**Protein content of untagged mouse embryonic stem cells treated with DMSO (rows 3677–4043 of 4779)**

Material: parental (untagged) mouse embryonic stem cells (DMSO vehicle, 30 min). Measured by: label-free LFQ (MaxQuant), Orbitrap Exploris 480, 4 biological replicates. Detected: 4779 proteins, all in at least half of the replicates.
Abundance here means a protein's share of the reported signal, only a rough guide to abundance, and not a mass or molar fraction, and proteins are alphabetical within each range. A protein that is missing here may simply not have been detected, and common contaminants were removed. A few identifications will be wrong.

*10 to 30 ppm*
symbol	protein
Abhd12	Lysophosphatidylserine lipase ABHD12
Abraxas2	BRISC complex subunit Abraxas 2
Acadvl	Very long-chain specific acyl-CoA dehydrogenase, mitochondrial
Acot1/Acot6/Acot5/…	Acyl-coenzyme A thioesterase 1
Actr5	Actin-related protein 5
Adam10	Disintegrin and metalloproteinase domain-containing protein 10
Adar	Double-stranded RNA-specific adenosine deaminase
Aff4	AF4/FMR2 family member 4
Agap3	Arf-GAP with GTPase, ANK repeat and PH domain-containing protein 3
Ahsa2	Activator of 90 kDa heat shock protein ATPase homolog 2
Akap8l	A-kinase anchor protein 8-like
Amotl2	Angiomotin-like protein 2
Ankle2	Ankyrin repeat and LEM domain-containing protein 2
Ankrd13a	Ankyrin repeat domain-containing protein 13A
Aptx	Aprataxin
Arhgap12	Rho GTPase-activating protein 12
Arhgap32	Rho GTPase-activating protein 32
Arl6	ADP-ribosylation factor-like protein 6
Arl6ip4	ADP-ribosylation factor-like protein 6-interacting protein 4
Arl8a	ADP-ribosylation factor-like protein 8A
Atp13a1	Endoplasmic reticulum transmembrane helix translocase
Aven	Cell death regulator Aven
Babam1	BRISC and BRCA1-A complex member 1
Bcl2l14	Apoptosis facilitator Bcl-2-like protein 14
Bnip1	Vesicle transport protein SEC20
Brd8	Bromodomain-containing protein 8
Brpf1	Peregrin
Cars2	Probable cysteine--tRNA ligase, mitochondrial
Cask	Peripheral plasma membrane protein CASK
Cbfa2t2	Protein CBFA2T2
Cbll1	E3 ubiquitin-protein ligase Hakai
Cc2d1a	Coiled-coil and C2 domain-containing protein 1A
Ccdc117	Coiled-coil domain-containing protein 117
Ccdc137	Coiled-coil domain-containing protein 137
Ccdc51	Mitochondrial potassium channel
Ccdc59	Thyroid transcription factor 1-associated protein 26
Ccdc88a	Girdin
Ccnk	Cyclin-K
Cdk13	Cyclin-dependent kinase 13
Cemip2	Cell surface hyaluronidase
Cenpu	Centromere protein U
Cep57	Centrosomal protein of 57 kDa
Cert1	Ceramide transfer protein
Chd1l	Chromodomain-helicase-DNA-binding protein 1-like
Cisd3	CDGSH iron-sulfur domain-containing protein 3, mitochondrial
Clybl	Citramalyl-CoA lyase, mitochondrial
Cog2	Conserved oligomeric Golgi complex subunit 2
Cog3	Conserved oligomeric Golgi complex subunit 3
Commd1	COMM domain-containing protein 1
Commd4	COMM domain-containing protein 4
Coq5	2-methoxy-6-polyprenyl-1,4-benzoquinol methylase, mitochondrial
Crip2	Cysteine-rich protein 2
Cript	Cysteine-rich PDZ-binding protein
Csk	Tyrosine-protein kinase CSK
Csnk1e	Casein kinase I isoform epsilon
Csnk1g1/Csnk1g2/Csnk1g3	Casein kinase I isoform gamma-1
Ctps2	CTP synthase 2
Cux1	Protein CASP
Dctn3	Dynactin subunit 3
Dcxr	L-xylulose reductase
Ddrgk1	DDRGK domain-containing protein 1
Ddx31	ATP-dependent DNA helicase DDX31
Dennd6a	Protein DENND6A
Dhx40	Probable ATP-dependent RNA helicase DHX40
Dlg3	Disks large homolog 3
Dlg5	Disks large homolog 5
Dna2	DNA replication ATP-dependent helicase/nuclease DNA2
Dnajc16	DnaJ homolog subfamily C member 16
Dnajc24	DnaJ homolog subfamily C member 24
Dpcd	Protein DPCD
Dph5	Diphthine methyl ester synthase
Dph7	Diphthine methyltransferase
Dpp7	Dipeptidyl peptidase 2
Dpy19l1	Protein C-mannosyl-transferase DPY19L1
Dpysl5	Dihydropyrimidinase-related protein 5
Dsn1	Kinetochore-associated protein DSN1 homolog
Dusp12	Dual specificity protein phosphatase 12
Dync1li2	Cytoplasmic dynein 1 light intermediate chain 2
Ears2	Nondiscriminating glutamyl-tRNA synthetase EARS2, mitochondrial
Ecpas	Proteasome adapter and scaffold protein ECM29
Eif4enif1	Eukaryotic translation initiation factor 4E transporter
Elmo1	Engulfment and cell motility protein 1
Elp6	Elongator complex protein 6
Emc10	ER membrane protein complex subunit 10
Emc3	ER membrane protein complex subunit 3
Epc2	Enhancer of polycomb homolog 2
Epcam	Epithelial cell adhesion molecule
Ephx1	Epoxide hydrolase 1
Epn1	Epsin-1
Ercc2	General transcription and DNA repair factor IIH helicase subunit XPD
Ergic2	Endoplasmic reticulum-Golgi intermediate compartment protein 2
Ess2	Splicing factor ESS-2 homolog
Etfdh	Electron transfer flavoprotein-ubiquinone oxidoreductase, mitochondrial
Etv5	ETS translocation variant 5
Exoc7	Exocyst complex component 7
Eya3	Protein phosphatase EYA3
Fam76a	Protein FAM76A
Fam91a1	Protein FAM91A1
Fastkd2	FAST kinase domain-containing protein 2, mitochondrial
Fech	Ferrochelatase, mitochondrial
Folr1	Folate receptor alpha
Fra10ac1	Protein FRA10AC1 homolog
Fxyd6	FXYD domain-containing ion transport regulator 6
Gabpb2	GA-binding protein subunit beta-2
Gcdh	Glutaryl-CoA dehydrogenase, mitochondrial
Gins3	DNA replication complex GINS protein PSF3
Gk	Glycerol kinase
Gli2	Zinc finger protein GLI2
Gnpat	Dihydroxyacetone phosphate acyltransferase
Gopc	Golgi-associated PDZ and coiled-coil motif-containing protein
Gpalpp1	GPALPP motifs-containing protein 1
Gpatch11	G patch domain-containing protein 11
Gripap1	GRIP1-associated protein 1
Grtp1	Growth hormone-regulated TBC protein 1
Gstm3	Glutathione S-transferase Mu 3
Gstp2	Glutathione S-transferase P 2
Gtf2h3	General transcription factor IIH subunit 3
Gtsf1l	Gametocyte-specific factor 1-like
Haus3	HAUS augmin-like complex subunit 3
Haus8	HAUS augmin-like complex subunit 8
Hdac3	Histone deacetylase 3
Hic2	Hypermethylated in cancer 2 protein
Hmga2	High mobility group protein HMGI-C
Hook3	Protein Hook homolog 3
Hp1bp3	Heterochromatin protein 1-binding protein 3
Hscb	Iron-sulfur cluster co-chaperone protein HscB
Htra2	Serine protease HTRA2, mitochondrial
Ibtk	Inhibitor of Bruton tyrosine kinase
Ing1	Inhibitor of growth protein 1
Ino80	Chromatin-remodeling ATPase INO80
Ints8	Integrator complex subunit 8
Ipo8	Importin-8
Iscu	Iron-sulfur cluster assembly enzyme ISCU
Isoc1	Isochorismatase domain-containing protein 1
Itpka	Inositol-trisphosphate 3-kinase A
Itpr1	Inositol 1,4,5-trisphosphate-gated calcium channel ITPR1
Itpr3	Inositol 1,4,5-trisphosphate-gated calcium channel ITPR3
Ivd	Isovaleryl-CoA dehydrogenase, mitochondrial
Kank3	KN motif and ankyrin repeat domain-containing protein 3
Kbtbd11	Kelch repeat and BTB domain-containing protein 11
Kdm4a	Lysine-specific demethylase 4A
Kdm4c	Lysine-specific demethylase 4C
Kdm6a	Lysine-specific demethylase 6A
Kif1b	Kinesin-like protein KIF1B
Kif3b	Kinesin-like protein KIF3B
Klc1	Kinesin light chain 1
Klc2	Kinesin light chain 2
Klf13	Krueppel-like factor 13
Kmt2d	Histone-lysine N-methyltransferase 2D
Lama5	Laminin subunit alpha-5
Leng8	Leukocyte receptor cluster member 8 homolog
Lnpk	Endoplasmic reticulum junction formation protein lunapark
Lrba	Lipopolysaccharide-responsive and beige-like anchor protein
Lrrfip2	Leucine-rich repeat flightless-interacting protein 2
Madd	MAP kinase-activating death domain protein
Maea	E3 ubiquitin-protein transferase MAEA
Man1a2	Mannosyl-oligosaccharide 1,2-alpha-mannosidase IB
Map2k6	Dual specificity mitogen-activated protein kinase kinase 6
Map2k7	Dual specificity mitogen-activated protein kinase kinase 7
Map3k7	Mitogen-activated protein kinase kinase kinase 7
Mark3	MAP/microtubule affinity-regulating kinase 3
Mastl	Serine/threonine-protein kinase greatwall
Mbtd1	MBT domain-containing protein 1
Mcat	Malonyl-CoA-acyl carrier protein transacylase, mitochondrial
Mcm10	Protein MCM10 homolog
Mcm3ap	Germinal-center associated nuclear protein
Mecp2	Methyl-CpG-binding protein 2
Med1	Mediator of RNA polymerase II transcription subunit 1
Med23	Mediator of RNA polymerase II transcription subunit 23
Mgat2	Alpha-1,6-mannosyl-glycoprotein 2-beta-N-acetylglucosaminyltransferase
Mien1	Migration and invasion enhancer 1
Mis18bp1	Mis18-binding protein 1
Mnd1	Meiotic nuclear division protein 1 homolog
Mnt	Max-binding protein MNT
Mon2	Protein MON2 homolog
Mrpl24	Large ribosomal subunit protein uL24m
Mrpl28	Large ribosomal subunit protein bL28m
Mrpl33	Large ribosomal subunit protein bL33m
Mrpl40	Large ribosomal subunit protein mL40
Mrpl41	Large ribosomal subunit protein mL41
Mrpl54	Large ribosomal subunit protein mL54
Mrps2	Small ribosomal subunit protein uS2m
Mtif2	Translation initiation factor IF-2, mitochondrial
Mtm1	Myotubularin
Myd88	Myeloid differentiation primary response protein MyD88
Nav1	Neuron navigator 1
Naxd	ATP-dependent (S)-NAD(P)H-hydrate dehydratase
Ncapd3	Condensin-2 complex subunit D3
Ncaph2	Condensin-2 complex subunit H2
Nceh1	Neutral cholesterol ester hydrolase 1
Ncoa3	Nuclear receptor coactivator 3
Ncor2	Nuclear receptor corepressor 2
Nde1	Nuclear distribution protein nudE homolog 1
Ndrg1	Protein NDRG1
Ndufaf1	Complex I intermediate-associated protein 30, mitochondrial
Ndufaf5	Arginine-hydroxylase NDUFAF5, mitochondrial
Ndufb7	NADH dehydrogenase [ubiquinone] 1 beta subcomplex subunit 7
Nedd1	Protein NEDD1
Nkrf	NF-kappa-B-repressing factor
Nradd	Death domain-containing membrane protein NRADD
Nsrp1	Nuclear speckle splicing regulatory protein 1
Ntan1	Protein N-terminal asparagine amidohydrolase
Ogfod3	2-oxoglutarate and iron-dependent oxygenase domain-containing protein 3
Ovca2	Esterase OVCA2
Oxnad1	Oxidoreductase NAD-binding domain-containing protein 1
Oxr1	Oxidation resistance protein 1
Pak1	Serine/threonine-protein kinase PAK 1
Papss1	Bifunctional 3'-phosphoadenosine 5'-phosphosulfate synthase 1
Pcca	Propionyl-CoA carboxylase alpha chain, mitochondrial
Pde12	2',5'-phosphodiesterase 12
Pdzd11	PDZ domain-containing protein 11
Pecam1	Platelet endothelial cell adhesion molecule
Pex13	Peroxisomal membrane protein PEX13
Phactr4	Phosphatase and actin regulator 4
Phaf1	Phagosome assembly factor 1
Phf14	PHD finger protein 14
Phf8	Histone lysine demethylase PHF8
Pi4ka	Phosphatidylinositol 4-kinase alpha
Pigt	GPI-anchor transamidase component PIGT
Pik3r2	Phosphatidylinositol 3-kinase regulatory subunit beta
Pikfyve	1-phosphatidylinositol 3-phosphate 5-kinase
Pip4p2	Type 2 phosphatidylinositol 4,5-bisphosphate 4-phosphatase
Plbd2	Putative phospholipase B-like 2
Plekhg3	Pleckstrin homology domain-containing family G member 3
Pmf1	Polyamine-modulated factor 1
Pnisr	Arginine/serine-rich protein PNISR
Pnpla6	Patatin-like phospholipase domain-containing protein 6
Pofut2	GDP-fucose protein O-fucosyltransferase 2
Polb	DNA polymerase beta
Pole4	DNA polymerase epsilon subunit 4
Polr2m	DNA-directed RNA polymerase II subunit GRINL1A
Polr3b	DNA-directed RNA polymerase III subunit RPC2
Ppp1r12c	Protein phosphatase 1 regulatory subunit 12C
Ppp1r21	Protein phosphatase 1 regulatory subunit 21
Ppp3cb	Serine/threonine-protein phosphatase 2B catalytic subunit beta isoform
Ppp6r1	Serine/threonine-protein phosphatase 6 regulatory subunit 1
Prkdc	DNA-dependent protein kinase catalytic subunit
Prkra	Interferon-inducible double-stranded RNA-dependent protein kinase activator A
Prpf18	Pre-mRNA-splicing factor 18
Prpf39	Pre-mRNA-processing factor 39
Prr12	Proline-rich protein 12
Ptk2	Focal adhesion kinase 1
Ptpn12	Tyrosine-protein phosphatase non-receptor type 12
Pus3	tRNA pseudouridine(38/39) synthase
Q5EBG8	Uncharacterized protein C1orf50 homolog
Q5XFZ0	UPF0711 protein C18orf21 homolog
Q6PIU9	Uncharacterized protein FLJ45252 homolog
Q9CWU4	UPF0690 protein C1orf52 homolog
Ranbp17	Ran-binding protein 17
Ranbp9	Ran-binding protein 9
Rbbp9	Serine hydrolase RBBP9
Rbms2	RNA-binding motif, single-stranded-interacting protein 2
Rbmx2	RNA-binding motif protein, X-linked 2
Rchy1	RING finger and CHY zinc finger domain-containing protein 1
Rcn3	Reticulocalbin-3
Rdh13	Retinol dehydrogenase 13
Rest	RE1-silencing transcription factor
Rex1bd	Required for excision 1-B domain-containing protein
Rmdn3	Regulator of microtubule dynamics protein 3
Rmi1	RecQ-mediated genome instability protein 1
Rmnd5a	E3 ubiquitin-protein ligase RMND5A
Rnf126	E3 ubiquitin-protein ligase RNF126
Rnf25	E3 ubiquitin-protein ligase RNF25
Rnf31	E3 ubiquitin-protein ligase RNF31
Ror2	Tyrosine-protein kinase transmembrane receptor ROR2
Rp2	Protein XRP2
rp9	Retinitis pigmentosa 9 protein homolog
Rpp14	Ribonuclease P protein subunit p14
Rwdd1	RWD domain-containing protein 1
Samd4b	Protein Smaug homolog 2
Scfd2	Sec1 family domain-containing protein 2
Sec24a	Protein transport protein Sec24A
Sephs2	Selenide, water dikinase 2
Setd6	N-lysine methyltransferase SETD6
Sgf29	SAGA-associated factor 29
Shroom2	Protein Shroom2
Sipa1l2	Signal-induced proliferation-associated 1-like protein 2
Slc23a2	Solute carrier family 23 member 2
Slc27a3	Long-chain fatty acid transport protein 3
Slc39a11	Zinc transporter ZIP11
Slc6a8	Sodium- and chloride-dependent creatine transporter 1
Slc9a1	Sodium/hydrogen exchanger 1
Slmap	Sarcolemmal membrane-associated protein
Smc1b	Structural maintenance of chromosomes protein 1B
Smg1	Serine/threonine-protein kinase SMG1
Smg9	Nonsense-mediated mRNA decay factor SMG9
Smpd2	Sphingomyelin phosphodiesterase 2
Snupn	Snurportin-1
Sord	Sorbitol dehydrogenase
Sos1	Son of sevenless homolog 1
Spag5	Sperm-associated antigen 5
Spart	Spartin
Spint1	Kunitz-type protease inhibitor 1
Sri	Sorcin
Stat1	Signal transducer and activator of transcription 1
Strn	Striatin
Sun2	SUN domain-containing protein 2
Syap1	Synapse-associated protein 1
Syk	Tyrosine-protein kinase SYK
Taf5l	TAF5-like RNA polymerase II p300/CBP-associated factor-associated factor 65 kDa subunit 5L
Taf6l	TAF6-like RNA polymerase II p300/CBP-associated factor-associated factor 65 kDa subunit 6L
Taf8	Transcription initiation factor TFIID subunit 8
Tamm41	Phosphatidate cytidylyltransferase, mitochondrial
Tatdn1	Deoxyribonuclease TATDN1
Tbc1d10a	TBC1 domain family member 10A
Tbc1d23	TBC1 domain family member 23
Tbk1	Serine/threonine-protein kinase TBK1
Tcf25	Ribosome quality control complex subunit TCF25
Tdp2	Tyrosyl-DNA phosphodiesterase 2
Terf2	Telomeric repeat-binding factor 2
Tgif1	Homeobox protein TGIF1
Thada	tRNA (32-2'-O)-methyltransferase regulator THADA
Them6	Protein THEM6
Timm9	Mitochondrial import inner membrane translocase subunit Tim9
Tjap1	Tight junction-associated protein 1
Tmed4	Transmembrane emp24 domain-containing protein 4
Tmem120a	Transmembrane protein 120A
Tnrc6c	Trinucleotide repeat-containing gene 6C protein
Tonsl	Tonsoku-like protein
Tpd52l1	Tumor protein D53
Trappc6b	Trafficking protein particle complex subunit 6B
Trmt10a	tRNA methyltransferase 10 homolog A
Trmt1l	tRNA (guanine(27)-N(2))-dimethyltransferase
Tsen2	tRNA-splicing endonuclease subunit Sen2
Tssc4	U5 small nuclear ribonucleoprotein TSSC4
Ttf1	Transcription termination factor 1
Tubgcp3	Gamma-tubulin complex component 3
Tubgcp4	Gamma-tubulin complex component 4
Tyw1	S-adenosyl-L-methionine-dependent tRNA 4-demethylwyosine synthase TYW1
Tyw3	tRNA wybutosine-synthesizing protein 3 homolog
Uap1	UDP-N-acetylhexosamine pyrophosphorylase
Ubn2	Ubinuclein-2
Uqcc5	Ubiquinol-cytochrome c reductase complex assembly factor 5
Usf2	Upstream stimulatory factor 2
Usp37	Ubiquitin carboxyl-terminal hydrolase 37
Vamp7	Vesicle-associated membrane protein 7
Vipas39	Spermatogenesis-defective protein 39 homolog
Vkorc1l1	Vitamin K epoxide reductase complex subunit 1-like protein 1
Vma22	Vacuolar ATPase assembly protein VMA22
Vps13a	Intermembrane lipid transfer protein VPS13A
Vps33b	Vacuolar protein sorting-associated protein 33B
Vps37a	Vacuolar protein sorting-associated protein 37A
Vps51	Vacuolar protein sorting-associated protein 51 homolog
Vps72	Vacuolar protein sorting-associated protein 72 homolog
Vrk3	Serine/threonine-protein kinase VRK3
Vwa5a	von Willebrand factor A domain-containing protein 5A
Washc3	WASH complex subunit 3
Wiz	Protein Wiz
Xrn1	5'-3' exoribonuclease 1
Yeats4	YEATS domain-containing protein 4
Yju2	Splicing factor YJU2
Yrdc	Threonylcarbamoyl-AMP synthase
Zc3h8	Zinc finger CCCH domain-containing protein 8
Zfand6	AN1-type zinc finger protein 6
Zfp64	Zinc finger protein 64
Zfyve26	Zinc finger FYVE domain-containing protein 26
Zic3/Zic5	Zinc finger protein ZIC 3
Zmiz2	Zinc finger MIZ domain-containing protein 2
Znf143	Zinc finger protein 143
Znf318	Zinc finger protein 318
Znf326	DBIRD complex subunit ZNF326
Znf451	E3 SUMO-protein ligase ZNF451
Znrf2	E3 ubiquitin-protein ligase ZNRF2
Zranb3	DNA annealing helicase and endonuclease ZRANB3
Zscan21	Zinc finger and SCAN domain-containing protein 21
Zscan26	Zinc finger and SCAN domain-containing protein 26
Zyg11b	Protein zyg-11 homolog B